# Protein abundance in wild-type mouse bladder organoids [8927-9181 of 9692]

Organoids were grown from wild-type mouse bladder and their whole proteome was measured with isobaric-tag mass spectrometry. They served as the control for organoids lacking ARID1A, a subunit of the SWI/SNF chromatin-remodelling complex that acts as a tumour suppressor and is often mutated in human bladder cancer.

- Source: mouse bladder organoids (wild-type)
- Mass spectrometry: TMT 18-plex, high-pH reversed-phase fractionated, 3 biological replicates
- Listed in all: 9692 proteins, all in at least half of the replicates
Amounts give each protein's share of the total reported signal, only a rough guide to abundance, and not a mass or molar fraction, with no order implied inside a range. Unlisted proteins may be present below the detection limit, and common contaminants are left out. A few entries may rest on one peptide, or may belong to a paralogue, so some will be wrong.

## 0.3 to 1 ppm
- 1500011B03Rik
- 1700030K09Rik
- 2210010C04Rik
- 2410004B18Rik
- 2810408A11Rik
- 9130008F23Rik
- Aadacl2fm3
- Abhd18
- Abtb2
- Ace
- Acox2
- Akt3
- Aldh3b1
- Alkbh4
- Ankrd24
- Ap3m2
- Arel1
- Arhgap6
- Arl10
- Arl4a
- Armcx2
- Asb13
- Asb8
- Atat1
- Atp6v1c2
- Axin2
- B3gnt8
- B4galnt3
- Bahcc1
- Bhlhe41
- Bmal2
- Bsn
- Btbd3
- Btc
- Calcb
- Camkk1
- Catsper1
- Ccdc126
- Ccdc14
- Ccdc28b
- Ccdc32
- Cd320
- Cebpg
- Cemip
- Cep89
- Ciao1
- Cimap1d
- Cldn12
- Clk4
- Col15a1
- Col4a1
- Col6a6
- Coq10a
- Coq2
- Ctso
- Cttnbp2
- Dcaf12
- Ddit4
- Dmtf1
- Dnajc14
- Dnajc6
- Dnal1
- Dqx1
- Dusp19
- Egln3
- Eme1
- Eri3
- Etv4
- Fam104a
- Fam110b
- Fam13a
- Fam149b
- Fam174a
- Fam219b
- Fancb
- Fbf1
- Fzd1
- Gas2l1
- Gcnt1
- Ggnbp1
- Ginm1
- Gldc
- Gm43951
- Gm45837
- Gm50092
- Gm5592
- Gm648
- Gm7347
- Gpr180
- Grik3
- Gucy1b2
- H13
- Has3
- Hic2
- Hmgxb3
- Homez
- Hoxa11
- Hrh1
- Hunk
- Ifit1bl2
- Ifnar2
- Insrr
- Iqsec2
- Irx4
- Itga2b
- Jcad
- Josd2
- Jrk
- Kctd7
- Klhl12
- Klk10
- Klk6
- Kmt5a
- Krcc1
- Lrfn4
- Mad2l2
- Maml2
- Matk
- Matn2
- Mbl2
- Mcm9
- Midn
- Mknk2
- Mmgt2
- Mob3c
- Mospd1
- Mras
- Mst1
- Mtcp1
- Myc
- Myh11
- Myh13
- Mynn
- Myo18b
- Mypop
- Nek8
- Nemp2
- Nipa2
- Nkiras1
- Nod2
- Nr1d1
- Nudt1
- Nudt13
- Oasl1
- Olfr323
- Olfr765
- Osgepl1
- Pacs2
- Parp16
- Pax9
- Pcdhgc3
- Pdzd2
- Pdzk1ip1
- Pex11a
- Phf1
- Pierce1
- Pik3ip1
- Pin1rt1
- Plcb1
- Plpp1
- Polg2
- Poli
- Poln
- Ppm1m
- Ppp2r3d
- Prkd3
- Prr15l
- Prx
- Rab3a
- Rad51b
- Rad51d
- Repin1
- Rgs9bp
- Rhob
- Rnasel
- Rnf130
- Rnf135
- Rnf166
- Rps6ka6
- Rwdd2a
- S100pbp
- Samd15
- Scand1
- Serpine2
- Sesn1
- Sesn3
- Sgo2b
- Sgpp2
- Slc10a6
- Slc25a26
- Slc25a29
- Slc31a2
- Slc35a5
- Slc39a3
- Slc52a2
- Slc5a1
- Smagp
- Smim19
- Smim29
- sp[18]
- St3gal2
- St6gal1
- Stard8
- Sv2c
- Syce1
- Syne3
- Tcaim
- Tifa
- Tmem106c
- Tmem185a
- Tmem53
- Tmem62
- Tmsb15l
- Tnfaip8l1
- Tnfrsf21
- Tpgs1
- Tsc22d3
- Tslp
- Tspan5
- Tspo
- Ttc36
- Ubl3
- Ucp2
- Ufsp1
- Uggt2
- Usp30
- Vezf1
- Vmn1r237
- Vsig10l
- Vsir
- Xk
- Yaf2
- Zbed3
- Zbtb45
- Zdhhc18
- Zdhhc23
- Zfp267
- Zfp273
- Zfp51
- Zfp54
- Zfp719
- Zfp729b
- Zfp947
- Zfp975
- Zmiz2
- Zmym6
- Znf280c
- Znf296
- Znf526
- Znf683
- Znf710
- Znf821
- Znhit3
- Zswim3
- Zswim7